Title: LMAN1 (L-type lectin-like domain-containing protein) in Felis catus

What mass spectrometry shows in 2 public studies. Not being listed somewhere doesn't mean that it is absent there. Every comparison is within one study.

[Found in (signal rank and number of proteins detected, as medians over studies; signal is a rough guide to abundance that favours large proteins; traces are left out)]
- oocytes [#250 of 3200 (1 study)]
- renal cortex [#470 of 2600 (1 study)]
- renal medulla [#790 of 2400 (1 study)]